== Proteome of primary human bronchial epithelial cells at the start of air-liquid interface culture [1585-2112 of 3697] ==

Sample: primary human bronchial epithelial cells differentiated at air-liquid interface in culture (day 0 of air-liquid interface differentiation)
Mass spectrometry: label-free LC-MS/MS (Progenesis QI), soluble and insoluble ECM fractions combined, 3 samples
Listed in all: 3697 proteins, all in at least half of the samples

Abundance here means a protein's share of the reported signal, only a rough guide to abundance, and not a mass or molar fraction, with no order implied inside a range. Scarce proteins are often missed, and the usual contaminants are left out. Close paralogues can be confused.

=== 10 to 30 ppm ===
symbol	name
ABAT	4-aminobutyrate aminotransferase, mitochondrial
ABCF1	ATP-binding cassette sub-family F member 1
ABHD11	sn-1-specific diacylglycerol lipase ABHD11
ABI1/ABI2	Abl interactor 1
ACAA2	3-ketoacyl-CoA thiolase, mitochondrial
ACAD9	Complex I assembly factor ACAD9, mitochondrial
ACADSB	Short/branched chain specific acyl-CoA dehydrogenase, mitochondrial
ACOX1	Peroxisomal acyl-coenzyme A oxidase 1
ACSF2	Medium-chain acyl-CoA ligase ACSF2, mitochondrial
ADI1	Acireductone dioxygenase
AFDN	Afadin
AGRN	Agrin
AHR	Aryl hydrocarbon receptor
AKR1B1	Aldo-keto reductase family 1 member B1
AKR7A2/AKR7L	Aflatoxin B1 aldehyde reductase member 2
ALDH1B1	Aldehyde dehydrogenase X, mitochondrial
ALDH6A1	Methylmalonate-semialdehyde/malonate-semialdehyde dehydrogenase [acylating], mitochondrial
ALDOC	Fructose-bisphosphate aldolase C
ALG2	Alpha-1,3/1,6-mannosyltransferase ALG2
ALOX15B	Polyunsaturated fatty acid lipoxygenase ALOX15B
ANK3	Ankyrin-3
ANP32E	Acidic leucine-rich nuclear phosphoprotein 32 family member E
AP2A1	AP-2 complex subunit alpha-1
AP2A2	AP-2 complex subunit alpha-2
API5	Apoptosis inhibitor 5
APP	Amyloid-beta precursor protein
APRT	Adenine phosphoribosyltransferase
ARF6	ADP-ribosylation factor 6
ARFGAP3	ADP-ribosylation factor GTPase-activating protein 3
ARHGAP32	Rho GTPase-activating protein 32
ARHGDIB	Rho GDP-dissociation inhibitor 2
ARL3	ADP-ribosylation factor-like protein 3
ASCC2	Activating signal cointegrator 1 complex subunit 2
ATAD1	Outer mitochondrial transmembrane helix translocase
ATAD3B	ATPase family AAA domain-containing protein 3B
ATL2	Atlastin-2
ATP2B1	Plasma membrane calcium-transporting ATPase 1
ATP2C1	Calcium-transporting ATPase type 2C member 1
ATP5F1D/MICAL3	ATP synthase F(1) complex subunit delta, mitochondrial
ATP5IF1	ATPase inhibitor, mitochondrial
ATP5MF	ATP synthase F(0) complex subunit f, mitochondrial
ATP5PF	ATP synthase peripheral stalk subunit F6, mitochondrial
ATP6V1C1	V-type proton ATPase subunit C 1
ATP6V1G1	V-type proton ATPase subunit G 1
ATXN2L	Ataxin-2-like protein
BAG1	BAG family molecular chaperone regulator 1
BAIAP2L1	BAR/IMD domain-containing adapter protein 2-like 1
BCAS1	Breast carcinoma-amplified sequence 1
BCKDHA	2-oxoisovalerate dehydrogenase subunit alpha, mitochondrial
BCL2L1	Bcl-2-like protein 1
BCR	Breakpoint cluster region protein
BDH1	D-beta-hydroxybutyrate dehydrogenase, mitochondrial
BDH2	Dehydrogenase/reductase SDR family member 6
BID	BH3-interacting domain death agonist
BPIFA1	BPI fold-containing family A member 1
BPNT1	3'(2'),5'-bisphosphate nucleotidase 1
BRI3BP	BRI3-binding protein
CA9	Carbonic anhydrase 9
CAB39L	Calcium-binding protein 39-like
CAD	Multifunctional protein CAD
CALD1	Caldesmon
CAND2	Cullin-associated NEDD8-dissociated protein 2
CAPSL	Calcyphosin-like protein
CARMIL1	F-actin-uncapping protein LRRC16A
CAVIN2	Caveolae-associated protein 2
CBX1	Chromobox protein homolog 1
CC2D1A	Coiled-coil and C2 domain-containing protein 1A
CCDC88C	Protein Daple
CD151	CD151 antigen
CD2AP	CD2-associated protein
CD99	CD99 antigen
CDK11A	Cyclin-dependent kinase 11A
CDK9	Cyclin-dependent kinase 9
CDS2	Phosphatidate cytidylyltransferase 2
CEP41	Centrosomal protein of 41 kDa
CEP78	Centrosomal protein of 78 kDa
CFAP20	Cilia- and flagella-associated protein 20
CFAP298	Cilia- and flagella-associated protein 298
CFAP52	Cilia- and flagella-associated protein 52
CFAP99	Cilia- and flagella-associated protein 99
CGN	Cingulin
CHMP5	Charged multivesicular body protein 5
CHORDC1	Cysteine and histidine-rich domain-containing protein 1
CHTOP	Chromatin target of PRMT1 protein
CIAO1	Probable cytosolic iron-sulfur protein assembly protein CIAO1
CIAPIN1	Anamorsin
CIB1	Calcium and integrin-binding protein 1
CLIC3	Chloride intracellular channel protein 3
CLIC6	Chloride intracellular channel protein 6
CLPTM1	Putative lipid scramblase CLPTM1
CLU	Clusterin
CNP	2',3'-cyclic-nucleotide 3'-phosphodiesterase
CNPY2	Protein canopy homolog 2
COA3	Cytochrome c oxidase assembly factor 3 homolog, mitochondrial
COLGALT1	Procollagen galactosyltransferase 1
COPS3	COP9 signalosome complex subunit 3
COPS6	COP9 signalosome complex subunit 6
CORO1A	Coronin-1A
COX7B	Cytochrome c oxidase subunit 7B, mitochondrial
CPOX	Oxygen-dependent coproporphyrinogen-III oxidase, mitochondrial
CRAT	Carnitine O-acetyltransferase
CRKL	Crk-like protein
CROT	Peroxisomal carnitine O-octanoyltransferase
CSNK1D/CSNK1E	Casein kinase I isoform delta
CSTF2/CSTF2T	Cleavage stimulation factor subunit 2
CTBP1	C-terminal-binding protein 1
CTNNBL1	Beta-catenin-like protein 1
CTPS1	CTP synthase 1
CTSA	Lysosomal protective protein
CYP1B1	Cytochrome P450 1B1
CYP2S1	Cytochrome P450 2S1
CYP4F3	Cytochrome P450 4F3
DCAF8	DDB1- and CUL4-associated factor 8
DCTN4	Dynactin subunit 4
DDRGK1	DDRGK domain-containing protein 1
DDX19A/DDX19B/KDM5D	ATP-dependent RNA helicase DDX19A
DDX24	ATP-dependent RNA helicase DDX24
DDX3Y	ATP-dependent RNA helicase DDX3Y
DDX54	ATP-dependent RNA helicase DDX54
DERA	Deoxyribose-phosphate aldolase
DERL2	Derlin-2
DHCR7	7-dehydrocholesterol reductase
DHRS7B	Dehydrogenase/reductase SDR family member 7B
DHX29	ATP-dependent RNA helicase DHX29
DIABLO	Diablo IAP-binding mitochondrial protein
DIP2A	Disco-interacting protein 2 homolog A
DNAAF5	Dynein axonemal assembly factor 5
DNAH11	Dynein axonemal heavy chain 11
DNAH9	Dynein axonemal heavy chain 9
DNAJA4	DnaJ homolog subfamily A member 4
DNAJB6/DNAJB8/DNAJB3	DnaJ homolog subfamily B member 6
DNAJC10	DnaJ homolog subfamily C member 10
DNPEP	Aspartyl aminopeptidase
DNPH1	5-hydroxymethyl-dUMP N-hydrolase
DPM1	Dolichol-phosphate mannosyltransferase subunit 1
DPM3	Dolichol-phosphate mannosyltransferase subunit 3
DTHD1	Death domain-containing protein 1
DUT	Deoxyuridine 5'-triphosphate nucleotidohydrolase, mitochondrial
DYNC1LI1	Cytoplasmic dynein 1 light intermediate chain 1
DYNC2I2	Cytoplasmic dynein 2 intermediate chain 2
ECI2	Enoyl-CoA delta isomerase 2
ECM1	Extracellular matrix protein 1
ECPAS	Proteasome adapter and scaffold protein ECM29
EDF1	Endothelial differentiation-related factor 1
EEA1	Early endosome antigen 1
EFHC1	EF-hand domain-containing protein 1
EIF2AK2/NAP1L2	Interferon-induced, double-stranded RNA-activated protein kinase
EIF2B3	Translation initiation factor eIF2B subunit gamma
EIF2B5	Translation initiation factor eIF2B subunit epsilon
EIF3C	Eukaryotic translation initiation factor 3 subunit C
EIF3CL	Eukaryotic translation initiation factor 3 subunit C-like protein
EIF3K	Eukaryotic translation initiation factor 3 subunit K
EIF4E/EIF4E1B	Eukaryotic translation initiation factor 4E
ELOVL1	Very long chain fatty acid elongase 1
EMC1	ER membrane protein complex subunit 1
ENAH	Protein enabled homolog
ENDOD1	Endonuclease domain-containing 1 protein
ENO2	Gamma-enolase
EPS8L1	Epidermal growth factor receptor kinase substrate 8-like protein 1
ERAP1	Endoplasmic reticulum aminopeptidase 1
ERLEC1	Endoplasmic reticulum lectin 1
ETFDH	Electron transfer flavoprotein-ubiquinone oxidoreductase, mitochondrial
EXOC4	Exocyst complex component 4
FADS2	Acyl-CoA 6-desaturase
FAHD1	Oxaloacetate tautomerase FAHD1, mitochondrial
FAM83A	Protein FAM83A
FAT2	Protocadherin Fat 2
FBXW9	F-box/WD repeat-containing protein 9
FHAD1	Forkhead-associated domain-containing protein 1
FKBP9/FKBP9P1	Peptidyl-prolyl cis-trans isomerase FKBP9
FLOT1	Flotillin-1
FLOT2	Flotillin-2
FNTA	Protein farnesyltransferase/geranylgeranyltransferase type-1 subunit alpha
FTSJ3	pre-rRNA 2'-O-ribose RNA methyltransferase FTSJ3
FUBP3	Far upstream element-binding protein 3
FUCA1	Tissue alpha-L-fucosidase
FXR1	RNA-binding protein FXR1
G3BP1	Ras GTPase-activating protein-binding protein 1
G3BP2	Ras GTPase-activating protein-binding protein 2
GAA	Lysosomal alpha-glucosidase
GAPVD1	GTPase-activating protein and VPS9 domain-containing protein 1
GATD3	Glutamine amidotransferase-like class 1 domain-containing protein 3, mitochondrial
GBA1	Lysosomal acid glucosylceramidase
GBP1/GBP3/GBP2	Guanylate-binding protein 1
GDA	Guanine deaminase
GFM1	Elongation factor G, mitochondrial
GHITM	Growth hormone-inducible transmembrane protein
GIPC1/GIPC3/GIPC2	PDZ domain-containing protein GIPC1
GLB1	Beta-galactosidase
GLO1	Lactoylglutathione lyase
GLRX	Glutaredoxin-1
GLYR1	Cytokine-like nuclear factor N-PAC
GMFB/GMFG	Glia maturation factor beta
GNA13/GNA12	Guanine nucleotide-binding protein subunit alpha-13
GNAQ	Guanine nucleotide-binding protein G(q) subunit alpha
GOLGA2	Golgin subfamily A member 2
GPX4	Phospholipid hydroperoxide glutathione peroxidase GPX4
GSDME	Gasdermin-E
GSTA2	Glutathione S-transferase A2
GTF2F1	General transcription factor IIF subunit 1
GYS1	Glycogen [starch] synthase, muscle
H1-10	Histone H1.10
H2AC18	Histone H2A type 2-A
HDGFL3	Hepatoma-derived growth factor-related protein 3
HEBP2	Heme-binding protein 2
HGS	Hepatocyte growth factor-regulated tyrosine kinase substrate
HINT2	Adenosine 5'-monophosphoramidase HINT2
HOMER3	Homer protein homolog 3
HPRT1	Hypoxanthine-guanine phosphoribosyltransferase
HTATIP2	Protein HTATIP2
HUWE1	E3 ubiquitin-protein ligase HUWE1
IDE	Insulin-degrading enzyme
IFT81	Intraflagellar transport protein 81 homolog
IGF2R	Cation-independent mannose-6-phosphate receptor
IKBIP	Inhibitor of nuclear factor kappa-B kinase-interacting protein
IL18	Interleukin-18
IMPA1	Inositol monophosphatase 1
INPP1	Inositol polyphosphate 1-phosphatase
IPO9	Importin-9
ITM2B	Integral membrane protein 2B
ITPA	Inosine triphosphate pyrophosphatase
JAGN1	Protein jagunal homolog 1
JPT2	Jupiter microtubule associated homolog 2
KCTD12/KCTD16	BTB/POZ domain-containing protein KCTD12
KPNA3	Importin subunit alpha-4
KPNA6/KPNA5	Importin subunit alpha-7
KYNU	Kynureninase
LANCL1	Glutathione S-transferase LANCL1
LARP4B	La-related protein 4B
LGMN	Legumain
LIMS1/LIMS2	LIM and senescent cell antigen-like-containing domain protein 1
LMF2	Lipase maturation factor 2
LOXL4	Lysyl oxidase homolog 4
LPCAT2	Lysophosphatidylcholine acyltransferase 2
LPCAT4	Lysophospholipid acyltransferase LPCAT4
LPP	Lipoma-preferred partner
LRP1	Prolow-density lipoprotein receptor-related protein 1
LSM12	Protein LSM12
LUC7L3	Luc7-like protein 3
LXN	Latexin
M6PR	Cation-dependent mannose-6-phosphate receptor
MAD1L1	Mitotic spindle assembly checkpoint protein MAD1
MAN2A1/MAN2A2	Alpha-mannosidase 2
MAP1A	Microtubule-associated protein 1A
MAPK1/PDGFRB/MAPK4	Mitogen-activated protein kinase 1
MAPKAPK3	MAP kinase-activated protein kinase 3
MARK2/MARK3/MARK4	Serine/threonine-protein kinase MARK2
MAVS	Mitochondrial antiviral-signaling protein
MCM3	DNA replication licensing factor MCM3
MCM3AP	Germinal-center associated nuclear protein
MCM7	DNA replication licensing factor MCM7
MCU	Calcium uniporter protein, mitochondrial
METAP1	Methionine aminopeptidase 1
METAP2	Methionine aminopeptidase 2
MIA3	Transport and Golgi organization protein 1 homolog
MICOS13	MICOS complex subunit MIC13
MIEN1	Migration and invasion enhancer 1
MIPEP	Mitochondrial intermediate peptidase
MMP28	Matrix metalloproteinase-28
MMUT	Methylmalonyl-CoA mutase, mitochondrial
MPRIP	Myosin phosphatase Rho-interacting protein
MRPL1	Large ribosomal subunit protein uL1m
MRPL11	Large ribosomal subunit protein uL11m
MRPL16	Large ribosomal subunit protein uL16m
MRPL24	Large ribosomal subunit protein uL24m
MRPS14	Small ribosomal subunit protein uS14m
MRPS18B	Small ribosomal subunit protein mS40
MRPS27	Small ribosomal subunit protein mS27
MRPS31	Small ribosomal subunit protein mS31
MRPS34	Small ribosomal subunit protein mS34
MRPS35	Small ribosomal subunit protein mS35
MRPS9	Small ribosomal subunit protein uS9m
MSMO1	Methylsterol monooxygenase 1
MT-ATP6	ATP synthase F(0) complex subunit a
MTA2	Metastasis-associated protein MTA2
MTHFD1L	Monofunctional C1-tetrahydrofolate synthase, mitochondrial
MTREX	Exosome RNA helicase MTR4
MTX1	Metaxin-1
MTX2	Metaxin-2
MVK	Mevalonate kinase
MX1/MX2	Interferon-induced GTP-binding protein Mx1
MYCBP	c-Myc-binding protein
MYG1	MYG1 exonuclease
MYO18A	Unconventional myosin-XVIIIa
NAA15	N-alpha-acetyltransferase 15, NatA auxiliary subunit
NAE1	NEDD8-activating enzyme E1 regulatory subunit
NAGK	N-acetyl-D-glucosamine kinase
NAPG/TTC9B	Gamma-soluble NSF attachment protein
NASP	Nuclear autoantigenic sperm protein
NAT10	RNA cytidine acetyltransferase
NCCRP1	F-box only protein 50
NCLN	BOS complex subunit NCLN
NDUFA13	NADH dehydrogenase [ubiquinone] 1 alpha subcomplex subunit 13
NDUFA2	NADH dehydrogenase [ubiquinone] 1 alpha subcomplex subunit 2
NDUFAB1	Acyl carrier protein, mitochondrial
NDUFB4	NADH dehydrogenase [ubiquinone] 1 beta subcomplex subunit 4
NDUFB8	NADH dehydrogenase [ubiquinone] 1 beta subcomplex subunit 8, mitochondrial
NDUFS4	NADH dehydrogenase [ubiquinone] iron-sulfur protein 4, mitochondrial
NDUFS8	NADH dehydrogenase [ubiquinone] iron-sulfur protein 8, mitochondrial
NFKB1	Nuclear factor NF-kappa-B p105 subunit
NFKB2	Nuclear factor NF-kappa-B p100 subunit
NFU1	NFU1 iron-sulfur cluster scaffold homolog, mitochondrial
NGFR	Tumor necrosis factor receptor superfamily member 16
NHSL3	NHS-like protein 3
NIFK	MKI67 FHA domain-interacting nucleolar phosphoprotein
NIPSNAP1	Protein NipSnap homolog 1
NIT1	Deaminated glutathione amidase
NME7	Nucleoside diphosphate kinase homolog 7
NOP14	Nucleolar protein 14
NPLOC4	Nuclear protein localization protein 4 homolog
NPTN	Neuroplastin
NSA2	Ribosome biogenesis protein NSA2 homolog
NUDT19	Acyl-coenzyme A diphosphatase NUDT19
NUDT5	ADP-sugar pyrophosphatase
NUFIP2	FMR1-interacting protein NUFIP2
NUP133	Nuclear pore complex protein Nup133
NUP153	Nuclear pore complex protein Nup153
NUP205	Nuclear pore complex protein Nup205
NUP37	Nucleoporin Nup37
NUP62	Nuclear pore glycoprotein p62
OAS3	2'-5'-oligoadenylate synthase 3
OPTN	Optineurin
OSBP	Oxysterol-binding protein 1
OSBPL3	Oxysterol-binding protein-related protein 3
OSBPL8/MTHFR	Oxysterol-binding protein-related protein 8
PACSIN3	Protein kinase C and casein kinase substrate in neurons protein 3
PAFAH1B2	Platelet-activating factor acetylhydrolase IB subunit alpha2
PAIP1	Polyadenylate-binding protein-interacting protein 1
PAK2	Serine/threonine-protein kinase PAK 2
PAPSS1	Bifunctional 3'-phosphoadenosine 5'-phosphosulfate synthase 1
PBDC1	Protein PBDC1
PBXIP1	Pre-B-cell leukemia transcription factor-interacting protein 1
PCK2	Phosphoenolpyruvate carboxykinase [GTP], mitochondrial
PCM1	Pericentriolar material 1 protein
PDAP1	28 kDa heat- and acid-stable phosphoprotein
PDLIM7	PDZ and LIM domain protein 7
PDXK	Pyridoxal kinase
PEPD	Xaa-Pro dipeptidase
PEX14	Peroxisomal membrane protein PEX14
PFDN5	Prefoldin subunit 5
PFKL	ATP-dependent 6-phosphofructokinase, liver type
PHF5A	PHD finger-like domain-containing protein 5A
PICALM/SNAP91	Phosphatidylinositol-binding clathrin assembly protein
PIGS	GPI-anchor transamidase component PIGS
PLAA	Phospholipase A-2-activating protein
PLCB3	1-phosphatidylinositol 4,5-bisphosphate phosphodiesterase beta-3
PLEKHA4	Pleckstrin homology domain-containing family A member 4
PLOD1	Procollagen-lysine,2-oxoglutarate 5-dioxygenase 1
PLOD3	Multifunctional procollagen lysine hydroxylase and glycosyltransferase LH3
PLP2	Proteolipid protein 2
PMM2	Phosphomannomutase 2
PMPCA	Mitochondrial-processing peptidase subunit alpha
PNN	Pinin
PNPO	Pyridoxine-5'-phosphate oxidase
PNPT1	Polyribonucleotide nucleotidyltransferase 1, mitochondrial
POF1B	Protein POF1B
POLB	DNA polymerase beta
POLDIP2	Polymerase delta-interacting protein 2
POLR2B	DNA-directed RNA polymerase II subunit RPB2
POLR2E	DNA-directed RNA polymerases I, II, and III subunit RPABC1
PPIC	Peptidyl-prolyl cis-trans isomerase C
PPIF	Peptidyl-prolyl cis-trans isomerase F, mitochondrial
PPIG	Peptidyl-prolyl cis-trans isomerase G
PPIL1	Peptidyl-prolyl cis-trans isomerase-like 1
PPM1G	Protein phosphatase 1G
PPP1CA	Serine/threonine-protein phosphatase PP1-alpha catalytic subunit
PPP1CC	Serine/threonine-protein phosphatase PP1-gamma catalytic subunit
PPP1R12A	Protein phosphatase 1 regulatory subunit 12A
PPP1R13L	RelA-associated inhibitor
PPP3CA/PPP3CB	Protein phosphatase 3 catalytic subunit alpha
PPP4R1	Serine/threonine-protein phosphatase 4 regulatory subunit 1
PPP5C	Serine/threonine-protein phosphatase 5
PPP6R1	Serine/threonine-protein phosphatase 6 regulatory subunit 1
PRDX4	Peroxiredoxin-4
PRKAA1/PRKAA2	5'-AMP-activated protein kinase catalytic subunit alpha-1
PRKAG1/PRKAG2	5'-AMP-activated protein kinase subunit gamma-1
PRPS1	Ribose-phosphate pyrophosphokinase 1
PSAT1	Phosphoserine aminotransferase
PSMD5	26S proteasome non-ATPase regulatory subunit 5
PSPC1	Paraspeckle component 1
PTGES2	Prostaglandin E synthase 2
PTGR1	Prostaglandin reductase 1
PTPN6	Tyrosine-protein phosphatase non-receptor type 6
PTPRF	Receptor-type tyrosine-protein phosphatase F
PTPRZ1	Receptor-type tyrosine-protein phosphatase zeta
PTRH2	Peptidyl-tRNA hydrolase 2, mitochondrial
RAB11FIP1/RAB11FIP2	Rab11 family-interacting protein 1
RAB32	Ras-related protein Rab-32
RAB4A	Ras-related protein Rab-4A
RAB5A	Ras-related protein Rab-5A
RAB6C	Ras-related protein Rab-6C
RABGGTA	Geranylgeranyl transferase type-2 subunit alpha
RAI14	Ankycorbin
RANGAP1	Ran GTPase-activating protein 1
RAP1GDS1	Rap1 GTPase-GDP dissociation stimulator 1
RAP2B	Ras-related protein Rap-2b
RBM15	RNA-binding protein 15
RBM28	RNA-binding protein 28
RBM8A	RNA-binding protein 8A
RBMS1/RBMS2	RNA-binding motif, single-stranded-interacting protein 1
RECQL/BLM	ATP-dependent DNA helicase Q1
RETSAT	All-trans-retinol 13,14-reductase
RIC8A	Chaperone Ric-8A
ROCK2	Rho-associated protein kinase 2
RP2	Protein XRP2
RPF2	Ribosome production factor 2 homolog
RPL36A	Large ribosomal subunit protein eL42
RRAS	Ras-related protein R-Ras
RRM1	Ribonucleoside-diphosphate reductase large subunit
RRP12	RRP12-like protein
RSPH1	Radial spoke head 1 homolog
RSPH4A	Radial spoke head protein 4 homolog A
RSPH9	Radial spoke head protein 9 homolog
RTN3/RTN1	Reticulon-3
S100A4	Protein S100-A4
SAMD15	Sterile alpha motif domain-containing protein 15
SAR1A	Small COPII coat GTPase SAR1A
SART3	Spliceosome associated factor 3, U4/U6 recycling protein
SAXO2	Stabilizer of axonemal microtubules 2
SCCPDH	Saccharopine dehydrogenase-like oxidoreductase
SCGB1A1	Uteroglobin
SDF2L1	Stromal cell-derived factor 2-like protein 1
SDR16C5	Epidermal retinol dehydrogenase 2
SEC16A	Protein transport protein Sec16A
SEC23IP	SEC23-interacting protein
SEC62	Translocation protein SEC62
SEC63	Translocation protein SEC63 homolog
SEMA3A/C2orf15/SEMA4C	Semaphorin-3A
SGTA	Small glutamine-rich tetratricopeptide repeat-containing protein alpha
SH3BGRL	Adapter SH3BGRL
SH3BP1	SH3 domain-binding protein 1
SH3GLB1	Endophilin-B1
SLC25A11	Mitochondrial 2-oxoglutarate/malate carrier protein
SLC25A22/SLC25A18	Mitochondrial glutamate carrier 1
SLC34A2	Sodium-dependent phosphate transport protein 2B
SLC35B2	Adenosine 3'-phospho 5'-phosphosulfate transporter 1
SLFN5	Schlafen family member 5
SLTM	SAFB-like transcription modulator
SMARCA2	SWI/SNF-related matrix-associated actin-dependent regulator of chromatin subfamily A member 2
SMARCC2	SWI/SNF complex subunit SMARCC2
SMC6	Structural maintenance of chromosomes protein 6
SNRPA1	U2 small nuclear ribonucleoprotein A'
SNRPB2	U2 small nuclear ribonucleoprotein B''
SNTN	Sentan
SNW1	SNW domain-containing protein 1
SNX1	Sorting nexin-1
SNX2	Sorting nexin-2
SNX3	Sorting nexin-3
SPAG1	Sperm-associated antigen 1
SPCS2	Signal peptidase complex subunit 2
SPR	Sepiapterin reductase
SPTLC2	Serine palmitoyltransferase 2
SRSF11	Serine/arginine-rich splicing factor 11
STAG2	Cohesin subunit SA-2
STARD10	START domain-containing protein 10
STAT1	Signal transducer and activator of transcription 1-alpha/beta
STAU1	Double-stranded RNA-binding protein Staufen homolog 1
STK24	Serine/threonine-protein kinase 24
STK39	STE20/SPS1-related proline-alanine-rich protein kinase
STMN1/STMN2	Stathmin
STX7	Syntaxin-7
STXBP2	Syntaxin-binding protein 2
STXBP3	Syntaxin-binding protein 3
SUN1	SUN domain-containing protein 1
SWAP70	Switch-associated protein 70
SYPL1	Synaptophysin-like protein 1
TAGLN	Transgelin
TAOK1	Serine/threonine-protein kinase TAO1
TAP1	Antigen peptide transporter 1
TARDBP	TAR DNA-binding protein 43
TBL2	Transducin beta-like protein 2
TCIRG1	V-type proton ATPase 116 kDa subunit a 3
TEKT1	Tektin-1
TGFBI	Transforming growth factor-beta-induced protein ig-h3
TGOLN2	Trans-Golgi network integral membrane protein 2
THEM6	Protein THEM6
TIGAR	Fructose-2,6-bisphosphatase TIGAR
TIMM50	Mitochondrial import inner membrane translocase subunit TIM50
TINAGL1	Tubulointerstitial nephritis antigen-like
TJP1/COL6A3	Tight junction protein 1
TJP3	Tight junction protein ZO-3
TLN2	Talin-2
TM9SF4	Transmembrane 9 superfamily member 4
TMCO1	Calcium load-activated calcium channel
TMED4	Transmembrane emp24 domain-containing protein 4
TMED5	Transmembrane emp24 domain-containing protein 5
TMEM231	Transmembrane protein 231
TMEM30A/TMEM30B	Cell cycle control protein 50A
TMEM87A	Transmembrane protein 87A
TMTC3	Protein O-mannosyl-transferase TMTC3
TMX2	Thioredoxin-related transmembrane protein 2
TOLLIP	Toll-interacting protein
TOM1	Target of Myb1 membrane trafficking protein
TOR1AIP2	Torsin-1A-interacting protein 2
TPMT	Thiopurine S-methyltransferase
TPP1	Tripeptidyl-peptidase 1
TRMT112	Multifunctional methyltransferase subunit TRM112-like protein
TTC21A	Tetratricopeptide repeat protein 21A
TUBG1/TUBG2	Tubulin gamma-1 chain
U2SURP	U2 snRNP-associated SURP motif-containing protein
UBA2	SUMO-activating enzyme subunit 2
UBE2D2/UBE2D3/UBE2D1	Ubiquitin-conjugating enzyme E2 D2
UBE2I	SUMO-conjugating enzyme UBC9
UBE2K	Ubiquitin-conjugating enzyme E2 K
UBE2M	NEDD8-conjugating enzyme Ubc12
UBE2N	Ubiquitin-conjugating enzyme E2 N
UBXN1	UBX domain-containing protein 1
UBXN6	UBX domain-containing protein 6
UCHL3	Ubiquitin carboxyl-terminal hydrolase isozyme L3
UCHL5	Ubiquitin carboxyl-terminal hydrolase isozyme L5
UFC1	Ubiquitin-fold modifier-conjugating enzyme 1
UFL1	E3 UFM1-protein ligase 1
UPK3BL1	Uroplakin-3b-like protein 1
UQCC2	Ubiquinol-cytochrome c reductase complex assembly factor 2
UQCRH/UQCRHL	Cytochrome b-c1 complex subunit 6, mitochondrial
UQCRQ	Cytochrome b-c1 complex subunit 8
USP7	Ubiquitin carboxyl-terminal hydrolase 7
VTA1	Vacuolar protein sorting-associated protein VTA1 homolog
WASF2	Actin-binding protein WASF2
WASHC4	WASH complex subunit 4
WDFY1	WD repeat and FYVE domain-containing protein 1
WDR18	WD repeat-containing protein 18
WDR44	WD repeat-containing protein 44
WDR77	Methylosome protein WDR77
WNT10A/WNT10B	Protein Wnt-10a
XRN2	5'-3' exoribonuclease 2
ZC3HAV1	Zinc finger CCCH-type antiviral protein 1
ZNF207	BUB3-interacting and GLEBS motif-containing protein ZNF207